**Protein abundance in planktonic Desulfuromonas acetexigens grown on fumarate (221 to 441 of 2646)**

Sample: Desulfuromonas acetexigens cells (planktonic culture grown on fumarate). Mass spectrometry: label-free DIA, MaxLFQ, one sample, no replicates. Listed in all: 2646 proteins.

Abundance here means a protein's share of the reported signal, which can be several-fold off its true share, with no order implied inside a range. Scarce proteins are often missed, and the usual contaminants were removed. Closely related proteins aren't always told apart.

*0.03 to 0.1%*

| Gene | Protein |
| --- | --- |
| accB | Biotin carboxyl carrier protein of acetyl-CoA carboxylase |
| accC | Biotin carboxylase |
| ahcY | Adenosylhomocysteinase |
| argD | Acetylornithine aminotransferase |
| asd | Aspartate-semialdehyde dehydrogenase |
| bamA | Outer membrane protein assembly factor BamA |
| carB | Carbamoyl-phosphate synthase large chain |
| clpP | ATP-dependent Clp protease proteolytic subunit |
| cydB | Cytochrome d ubiquinol oxidase subunit II |
| cysE | Serine acetyltransferase |
| dapL | LL-diaminopimelate aminotransferase |
| dnaJ | Chaperone protein DnaJ |
| dxs | 1-deoxy-D-xylulose-5-phosphate synthase |
| fdnG | Formate dehydrogenase-N subunit alpha |
| FL622_00245 | AMP-binding protein |
| FL622_00250 | Aminopeptidase P family protein |
| FL622_00455 | 3-isopropylmalate dehydratase large subunit |
| FL622_00460 | 3-isopropylmalate dehydratase small subunit |
| FL622_00710 | Integration host factor subunit beta |
| FL622_00865 | Zinc ribbon domain-containing protein |
| FL622_00890 | Membrane integrity-associated transporter subunit PqiC |
| FL622_00925 | HlyD family efflux transporter periplasmic adaptor subunit |
| FL622_00935 | Efflux pump membrane transporter |
| FL622_00945 | TetR/AcrR family transcriptional regulator |
| FL622_01520 | Phenylacetate-coenzyme A ligase |
| FL622_01525 | ACT domain-containing protein |
| FL622_01530 | Phenylacetate-coenzyme A ligase |
| FL622_01535 | Indolepyruvate oxidoreductase subunit beta |
| FL622_01550 | Na/Pi cotransporter family protein |
| FL622_02540 | Glycine zipper family protein |
| FL622_02710 | TolC family protein |
| FL622_02770 | Pilus assembly protein PilP |
| FL622_02895 | Peptidoglycan-binding protein |
| FL622_02905 | DUF4139 domain-containing protein |
| FL622_03015 | Purine-binding chemotaxis protein CheW |
| FL622_03020 | histidine kinase |
| FL622_03415 | Molybdopterin-dependent oxidoreductase |
| FL622_03420 | DUF3373 domain-containing protein |
| FL622_03660 | PilT/PilU family type 4a pilus ATPase |
| FL622_03705 | HAMP domain-containing protein |
| FL622_03750 | AMP nucleosidase |
| FL622_03895 | Rrf2 family transcriptional regulator |
| FL622_04090 | histidine kinase |
| FL622_04120 | Phosphoglucomutase |
| FL622_04300 | YbbR-like domain-containing protein |
| FL622_04345 | (R)-citramalate synthase |
| FL622_04385 | Thiamine biosynthesis protein ThiF |
| FL622_04670 | mannose-1-phosphate guanylyltransferase |
| FL622_04985 | Vitamin B12-dependent ribonucleotide reductase |
| FL622_05360 | Homoserine dehydrogenase |
| FL622_05900 | SDR family oxidoreductase |
| FL622_05905 | FAD-binding oxidoreductase |
| FL622_05945 | Lipopolysaccharide biosynthesis protein |
| FL622_06000 | Nucleotide sugar dehydrogenase |
| FL622_06150 | OmpH family outer membrane protein |
| FL622_06215 | GAF domain-containing protein |
| FL622_06245 | NADP-dependent malic enzyme |
| FL622_06340 | Type II secretion system F family protein |
| FL622_06345 | Type IV pilus twitching motility protein PilT |
| FL622_06500 | Pyridoxal phosphate-dependent aminotransferase |
| FL622_06535 | VCBS repeat-containing protein |
| FL622_06825 | DUF1318 domain-containing protein |
| FL622_06845 | DUF481 domain-containing protein |
| FL622_06930 | TIGR03016 family PEP-CTERM system-associated outer membrane protein |
| FL622_07000 | Methyl-accepting chemotaxis protein |
| FL622_07095 | Diaminopimelate decarboxylase |
| FL622_07100 | Chemotaxis protein |
| FL622_07120 | Chemotaxis protein CheW |
| FL622_07155 | Rrf2 family transcriptional regulator |
| FL622_07380 | Cytochrome ubiquinol oxidase subunit I |
| FL622_07440 | Hydrogenase small subunit |
| FL622_07595 | PEGA domain-containing protein |
| FL622_07625 | NAD(P)/FAD-dependent oxidoreductase |
| FL622_07740 | DUF4136 domain-containing protein |
| FL622_07885 | LysM peptidoglycan-binding domain-containing protein |
| FL622_08140 | Methyl-accepting chemotaxis protein |
| FL622_08290 | Saccharopine dehydrogenase family protein |
| FL622_08420 | Recombination-associated protein RdgC |
| FL622_08450 | HAMP domain-containing protein |
| FL622_08510 | Uncharacterized protein |
| FL622_08635 | Uncharacterized protein |
| FL622_08650 | Alpha-1,4 glucan phosphorylase |
| FL622_08965 | LemA family protein |
| FL622_09125 | Chemotaxis protein CheX |
| FL622_09190 | TRAP transporter substrate-binding protein |
| FL622_09205 | TRAP transporter substrate-binding protein |
| FL622_09250 | Uncharacterized protein |
| FL622_09390 | Octaprenyl diphosphate synthase |
| FL622_09420 | Rne/Rng family ribonuclease |
| FL622_09435 | Tetratricopeptide repeat protein |
| FL622_09480 | DUF2959 domain-containing protein |
| FL622_09635 | Pyruvate carboxylase |
| FL622_09755 | HAMP domain-containing protein |
| FL622_09930 | MBL fold metallo-hydrolase |
| FL622_10040 | Probable transcriptional regulatory protein FL622_10040 |
| FL622_10230 | Diguanylate cyclase |
| FL622_10245 | ABC-type glycine betaine transport system substrate-binding domain-containing protein |
| FL622_10265 | Carboxypeptidase regulatory-like domain-containing protein |
| FL622_10370 | TRAP transporter fused permease subunit |
| FL622_10375 | TAXI family TRAP transporter solute-binding subunit |
| FL622_10615 | Penicillin-binding protein activator LpoB |
| FL622_10950 | M23 family metallopeptidase |
| FL622_11125 | TonB-dependent receptor |
| FL622_11190 | NapC/NirT cytochrome c N-terminal domain-containing protein |
| FL622_11200 | Mechanosensitive ion channel |
| FL622_11280 | Iron-sulfur cluster carrier protein |
| FL622_11575 | J domain-containing protein |
| FL622_11660 | NAD(P)/FAD-dependent oxidoreductase |
| FL622_11675 | Rubrerythrin family protein |
| FL622_11830 | PilC beta-propeller domain-containing protein |
| FL622_12195 | (Fe-S)-binding protein |
| FL622_12200 | Electron transfer flavoprotein subunit alpha |
| FL622_12205 | Electron transfer flavoprotein subunit beta/FixA family protein |
| FL622_12520 | Tellurite resistance TerB family protein |
| FL622_13045 | S41 family peptidase |
| FL622_13075 | Type II secretion system protein |
| FL622_13510 | DUF853 family protein |
| FL622_13550 | Sigma-54-dependent Fis family transcriptional regulator |
| FL622_13560 | 4Fe-4S dicluster domain-containing protein |
| FL622_13635 | histidine kinase |
| FL622_13640 | Response regulator transcription factor |
| FL622_13645 | NAD(P)H-quinone oxidoreductase |
| FL622_13835 | Rne/Rng family ribonuclease |
| FL622_13920 | Cation acetate symporter |
| FL622_14230 | DUF3426 domain-containing protein |
| FL622_14630 | Catalase |
| FL622_14870 | histidine kinase |
| FL622_14900 | histidine kinase |
| FL622_15810 | Carbonic anhydrase |
| FL622_15975 | Polymer-forming cytoskeletal protein |
| FL622_15980 | ParB/RepB/Spo0J family partition protein |
| FL622_16030 | Beta sliding clamp |
| FL622_16075 | Uncharacterized protein |
| FL622_16270 | Helix-turn-helix domain-containing protein |
| FL622_16275 | Oxidoreductase |
| FL622_16300 | Hydrogenase |
| FL622_16305 | 4Fe-4S dicluster domain-containing protein |
| FL622_16575 | FAD-binding protein |
| fliF | Flagellar M-ring protein |
| frr | Ribosome-recycling factor |
| glmM | Phosphoglucosamine mutase |
| glpX | Fructose-1,6-bisphosphatase |
| glyA | Serine hydroxymethyltransferase |
| glyQ | Glycine--tRNA ligase alpha subunit |
| glyS | Glycine--tRNA ligase beta subunit |
| groES | Co-chaperonin GroES |
| gspD | Type II secretion system protein GspD |
| guaA | GMP synthase [glutamine-hydrolyzing] |
| hcp | Hydroxylamine reductase |
| hemB | Delta-aminolevulinic acid dehydratase |
| hemC | Porphobilinogen deaminase |
| hemE | Uroporphyrinogen decarboxylase |
| hemG | Protoporphyrinogen oxidase |
| hisZ | ATP phosphoribosyltransferase regulatory subunit |
| hpt | Hypoxanthine phosphoribosyltransferase |
| hslU | ATP-dependent protease ATPase subunit HslU |
| htpX | Protease HtpX homolog |
| ilvD | Dihydroxy-acid dehydratase |
| infA | Translation initiation factor IF-1 |
| lepB | Signal peptidase I |
| lptA | Lipopolysaccharide transport periplasmic protein LptA |
| lpxA | Acyl-[acyl-carrier-protein]--UDP-N-acetylglucosamine O-acyltransferase |
| lysS | Lysine--tRNA ligase |
| metK | S-adenosylmethionine synthase |
| mlaD | Outer membrane lipid asymmetry maintenance protein MlaD |
| mreB | Cell shape-determining protein MreB |
| mscL | Large-conductance mechanosensitive channel |
| mtnP | S-methyl-5'-thioadenosine phosphorylase |
| murG | UDP-N-acetylglucosamine--N-acetylmuramyl-(pentapeptide) pyrophosphoryl-undecaprenol N-acetylglucosamine transferase |
| nadB | L-aspartate oxidase |
| nuoN | NADH-quinone oxidoreductase subunit N |
| pfkA | ATP-dependent 6-phosphofructokinase |
| pgk | Phosphoglycerate kinase |
| pheS | Phenylalanine--tRNA ligase alpha subunit |
| pheT | Phenylalanine--tRNA ligase beta subunit |
| pilM | Type IV pilus assembly protein PilM |
| plsX | Phosphate acyltransferase |
| proS | Proline--tRNA ligase |
| purD | Phosphoribosylamine--glycine ligase |
| purE | N5-carboxyaminoimidazole ribonucleotide mutase |
| purF | Amidophosphoribosyltransferase |
| purM | Phosphoribosylformylglycinamidine cyclo-ligase |
| pyrB | Aspartate carbamoyltransferase |
| pyrG | CTP synthase |
| pyrH | Uridylate kinase |
| recA | Protein RecA |
| rfbA | Glucose-1-phosphate thymidylyltransferase |
| rho | Transcription termination factor Rho |
| ribBA | Riboflavin biosynthesis protein RibBA |
| ribH | 6,7-dimethyl-8-ribityllumazine synthase |
| rnr | Ribonuclease R |
| rplW | 50S ribosomal protein L23 |
| rpmD | 50S ribosomal protein L30 |
| rpoD | RNA polymerase sigma factor RpoD |
| scpA | Methylmalonyl-CoA mutase |
| secY | Protein translocase subunit SecY |
| thrS | Threonine--tRNA ligase |
| tkt | transketolase |
| tolB | Tol-Pal system protein TolB |
| tolQ | Protein TolQ |
| topA | DNA topoisomerase 1 |
| trpS | Tryptophan--tRNA ligase |
| tyrS | Tyrosine--tRNA ligase |
| valS | Valine--tRNA ligase |

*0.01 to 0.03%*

| Gene | Protein |
| --- | --- |
| cysK | Cysteine synthase |
| FL622_00895 | MCE family protein |
| FL622_02775 | Pilus assembly protein PilO |
| FL622_05295 | O-acetylhomoserine aminocarboxypropyltransferase/cysteine synthase |
| FL622_06545 | Redoxin domain-containing protein |
| FL622_06950 | PpiC domain-containing protein |
| FL622_06980 | YncE family protein |
| FL622_07105 | Response regulator |
| FL622_08745 | Flagellar assembly protein T N-terminal domain-containing protein |
| FL622_15195 | Type IV pilus twitching motility protein PilT |
| FL622_15815 | Single-stranded DNA-binding protein |
| FL622_15935 | GntR family transcriptional regulator |
| lptB | LPS export ABC transporter ATP-binding protein |
| pcnB | Poly(A) polymerase I |
| pyrK | Dihydroorotate dehydrogenase B (NAD(+)), electron transfer subunit |
| queC | 7-cyano-7-deazaguanine synthase |
| rpsA | 30S ribosomal protein S1 |